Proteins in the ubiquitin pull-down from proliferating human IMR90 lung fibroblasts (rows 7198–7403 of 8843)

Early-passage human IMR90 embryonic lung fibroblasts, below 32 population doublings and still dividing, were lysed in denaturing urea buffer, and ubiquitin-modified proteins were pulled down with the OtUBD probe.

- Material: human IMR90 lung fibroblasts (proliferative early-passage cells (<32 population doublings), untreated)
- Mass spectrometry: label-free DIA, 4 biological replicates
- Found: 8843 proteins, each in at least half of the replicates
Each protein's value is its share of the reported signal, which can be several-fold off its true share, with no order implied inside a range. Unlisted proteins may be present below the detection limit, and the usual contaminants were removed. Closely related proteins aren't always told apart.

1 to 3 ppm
gene_name,name
ABHD4,(Lyso)-N-acylphosphatidylethanolamine lipase
ABRAXAS1,BRCA1-A complex subunit Abraxas 1
ACAP3,"Arf-GAP with coiled-coil, ANK repeat and PH domain-containing protein 3"
ACTR6,Actin-related protein 6
ADCY9,Adenylate cyclase type 9
AEBP2,Zinc finger protein AEBP2
AGO3,Protein argonaute-3
ALAS1,"5-aminolevulinate synthase, non-specific, mitochondrial"
ALKBH2,DNA oxidative demethylase ALKBH2
AMMECR1,Nuclear protein AMMECR1
ANAPC16,Anaphase-promoting complex subunit 16
ANKS6,Ankyrin repeat and SAM domain-containing protein 6
ARL14EP,ARL14 effector protein
ASNSD1,Asparagine synthetase domain-containing protein 1
ATF2,Cyclic AMP-dependent transcription factor ATF-2
ATG14,Beclin 1-associated autophagy-related key regulator
BAG1,BAG family molecular chaperone regulator 1
BBS7,BBSome complex member BBS7
BBX,HMG box transcription factor BBX
BCL7B,B-cell CLL/lymphoma 7 protein family member B
BIRC5,Baculoviral IAP repeat-containing protein 5
BSCL2,Seipin
C1orf50,Uncharacterized protein C1orf50
CARD6,Caspase recruitment domain-containing protein 6
CC2D2A,Coiled-coil and C2 domain-containing protein 2A
CCDC61,Centrosomal protein CCDC61
CD274,Programmed cell death 1 ligand 1
CELF2,CUGBP Elav-like family member 2
CENPH,Centromere protein H
CENPT,Centromere protein T
CES2,Cocaine esterase
CFAP298,Cilia- and flagella-associated protein 298
CLEC14A,C-type lectin domain family 14 member A
CLK2,Dual specificity protein kinase CLK2
CNST,Consortin
CRYBG1,Beta/gamma crystallin domain-containing protein 1
CSNK1G2,Casein kinase I isoform gamma-2
CTTNBP2,Cortactin-binding protein 2
DCAF11,DDB1- and CUL4-associated factor 11
DGKH,Diacylglycerol kinase eta
EFCAB14,EF-hand calcium binding domain 14
EIF5A2,Eukaryotic translation initiation factor 5A-2
ENTR1,Endosome-associated-trafficking regulator 1
EPPK1,Epiplakin
ETV3,ETS translocation variant 3
F10,Coagulation factor X
FAM76A,Protein FAM76A
FAT4,Protocadherin Fat 4
FBRS,Fibrosin
FBXL17,F-box/LRR-repeat protein 17
FBXO45,F-box/SPRY domain-containing protein 1
FBXW2,F-box/WD repeat-containing protein 2
FERRY3,Ferry endosomal RAB5 effector complex subunit 3
FGF1,Fibroblast growth factor 1
FIRRM,FIGNL1-interacting regulator of recombination and mitosis
FKTN,Ribitol-5-phosphate transferase FKTN
FLVCR1,Choline/ethanolamine transporter FLVCR1
FOXP4,Forkhead box protein P4
GALT,Galactose-1-phosphate uridylyltransferase
GAN,Gigaxonin
GHDC,GH3 domain-containing protein
GPANK1,G patch domain and ankyrin repeat-containing protein 1
GRB10,Growth factor receptor-bound protein 10
HACE1,E3 ubiquitin-protein ligase HACE1
HIPK1,Homeodomain-interacting protein kinase 1
HIVEP2,Transcription factor HIVEP2
HSCB,Iron-sulfur cluster co-chaperone protein HscB
IBTK,Inhibitor of Bruton tyrosine kinase
IFT22,Intraflagellar transport protein 22 homolog
IFT88,Intraflagellar transport protein 88 homolog
ISCA1,"Iron-sulfur cluster assembly 1 homolog, mitochondrial"
IVNS1ABP,Influenza virus NS1A-binding protein
KBTBD6,Kelch repeat and BTB domain-containing protein 6
KDM5A,Lysine-specific demethylase 5A
KDM8,Bifunctional peptidase and arginyl-hydroxylase JMJD5
KIAA0513,Uncharacterized protein KIAA0513
KIFC3,Kinesin-like protein KIFC3
KLF10,Krueppel-like factor 10
KLF12,Krueppel-like factor 12
KLF2,Krueppel-like factor 2
KLHDC10,Kelch domain-containing protein 10
KLHL36,Kelch-like protein 36
LCOR,Ligand-dependent corepressor
LTO1,Protein LTO1 homolog
MAD2L2,Mitotic spindle assembly checkpoint protein MAD2B
MARCHF3,E3 ubiquitin-protein ligase MARCHF3
MCRS1,Microspherule protein 1
MED19,Mediator of RNA polymerase II transcription subunit 19
MFSD4B,Sodium-dependent glucose transporter 1
MIER2,Mesoderm induction early response protein 2
MIER3,Mesoderm induction early response protein 3
MMAB,Corrinoid adenosyltransferase MMAB
MOCOS,Molybdenum cofactor sulfurase
MORC4,MORC family CW-type zinc finger protein 4
MUL1,Mitochondrial ubiquitin ligase activator of NFKB 1
NAV2,Neuron navigator 2
NCOA1,Nuclear receptor coactivator 1
NEO1,Neogenin
NET1,Neuroepithelial cell-transforming gene 1 protein
NLRX1,NLR family member X1
NOL12,Nucleolar protein 12
NOPCHAP1,NOP protein chaperone 1
NPDC1,Neural proliferation differentiation and control protein 1
NRDE2,Nuclear exosome regulator NRDE2
NTHL1,Endonuclease III-like protein 1
OGFRL1,Opioid growth factor receptor-like protein 1
OIP5,Protein Mis18-beta
PARD6G,Partitioning defective 6 homolog gamma
PASK,PAS domain-containing serine/threonine-protein kinase
PDE7A,"High affinity 3',5'-cyclic-AMP phosphodiesterase 7A"
PDK2,"[Pyruvate dehydrogenase (acetyl-transferring)] kinase isozyme 2, mitochondrial"
PDZRN3,E3 ubiquitin-protein ligase PDZRN3
PEAR1,Platelet endothelial aggregation receptor 1
PHF19,PHD finger protein 19
PLEKHA1,Pleckstrin homology domain-containing family A member 1
PLEKHG5,Pleckstrin homology domain-containing family G member 5
POLR3E,DNA-directed RNA polymerase III subunit RPC5
POLR3GL,DNA-directed RNA polymerase III subunit RPC7-like
PPP1R35,Protein phosphatase 1 regulatory subunit 35
PROSER1,Proline and serine-rich protein 1
PRR12,Proline-rich protein 12
PRSS12,Neurotrypsin
PUS3,tRNA pseudouridine(38/39) synthase
RAD17,Cell cycle checkpoint protein RAD17
RAD54B,DNA repair and recombination protein RAD54B
RAD9A,Cell cycle checkpoint control protein RAD9A
RBL2,Retinoblastoma-like protein 2
RCHY1,RING finger and CHY zinc finger domain-containing protein 1
RDH10,Retinol dehydrogenase 10
RGL1,Ral guanine nucleotide dissociation stimulator-like 1
RGL2,Ral guanine nucleotide dissociation stimulator-like 2
RNF141,RING finger protein 141
RNF34,E3 ubiquitin-protein ligase RNF34
RPS6KB2,Ribosomal protein S6 kinase beta-2
SAMTOR,S-adenosylmethionine sensor upstream of mTORC1
SARAF,Store-operated calcium entry-associated regulatory factor
SARDH,"Sarcosine dehydrogenase, mitochondrial"
SCLT1,Sodium channel and clathrin linker 1
SENP5,Sentrin-specific protease 5
SENP6,Sentrin-specific protease 6
SLC25A14,Brain mitochondrial carrier protein 1
SLC25A25,Mitochondrial adenyl nucleotide antiporter SLC25A25
SLC26A11,Sodium-independent sulfate anion transporter
SLC35F2,Solute carrier family 35 member F2
SLC4A10,Sodium-driven chloride bicarbonate exchanger
SNAI2,Zinc finger protein SNAI2
SNAPC1,snRNA-activating protein complex subunit 1
SNAPC3,snRNA-activating protein complex subunit 3
SPA17,Sperm surface protein Sp17
SPATA2L,Spermatogenesis-associated protein 2-like protein
SPHK2,Sphingosine kinase 2
SSBP4,Single-stranded DNA-binding protein 4
SSNA1,Microtubule nucleation factor SSNA1
ST6GALNAC4,"Alpha-N-acetyl-neuraminyl-2,3-beta-galactosyl-1,3-N-acetyl-galactosaminide alpha-2,6-sialyltransferase"
STARD5,StAR-related lipid transfer protein 5
STC1,Stanniocalcin-1
STS,Steryl-sulfatase
STX1B,Syntaxin-1B
SUPT20H,Transcription factor SPT20 homolog
TAF1,Transcription initiation factor TFIID subunit 1
TAF4,Transcription initiation factor TFIID subunit 4
TAF6L,TAF6-like RNA polymerase II p300/CBP-associated factor-associated factor 65 kDa subunit 6L
TANGO2,Transport and Golgi organization protein 2 homolog
TARBP1,tRNA (guanosine(18)-2'-O)-methyltransferase TARBP1
TBC1D16,TBC1 domain family member 16
TBC1D22B,TBC1 domain family member 22B
TBC1D7,TBC1 domain family member 7
TCHP,Trichoplein keratin filament-binding protein
TDRP,Testis development-related protein
TFPI,Tissue factor pathway inhibitor
TLCD1,TLC domain-containing protein 1
TMCO4,Transmembrane and coiled-coil domain-containing protein 4
TMEM120A,Transmembrane protein 120A
TMEM186,Transmembrane protein 186
TMEM260,Protein O-mannosyl-transferase TMEM260
TMEM62,Transmembrane protein 62
TMT1B,Thiol S-methyltransferase TMT1B
TNFAIP1,BTB/POZ domain-containing adapter for CUL3-mediated RhoA degradation protein 2
TNFAIP3,Tumor necrosis factor alpha-induced protein 3
TOMM40L,Mitochondrial import receptor subunit TOM40B
TRAF3,TNF receptor-associated factor 3
TRIM13,E3 ubiquitin-protein ligase TRIM13
TRMT10A,tRNA methyltransferase 10 homolog A
TRNP1,TMF-regulated nuclear protein 1
TSPAN10,Tetraspanin-10
TSPYL4,Testis-specific Y-encoded-like protein 4
TTC12,Tetratricopeptide repeat protein 12
TXNDC11,Thioredoxin domain-containing protein 11
TYK2,Non-receptor tyrosine-protein kinase TYK2
UBE2F,NEDD8-conjugating enzyme UBE2F
UBTD2,Ubiquitin domain-containing protein 2
UNC119,Protein unc-119 homolog A
WARS2,"Tryptophan--tRNA ligase, mitochondrial"
WDR59,GATOR2 complex protein WDR59
WDSUB1,"WD repeat, SAM and U-box domain-containing protein 1"
YAE1,Protein YAE1 homolog
YAF2,YY1-associated factor 2
ZBTB47,Zinc finger and BTB domain-containing protein 47
ZC3H12C,Probable ribonuclease ZC3H12C
ZDHHC21,Palmitoyltransferase ZDHHC21
ZNF282,Zinc finger protein 282
ZNF316,Zinc finger protein 316
ZNF430,Zinc finger protein 430
ZNF503,Zinc finger protein 503
ZWINT,Outer kinetochore KNL1 complex subunit ZWINT
ZZZ3,ZZ-type zinc finger-containing protein 3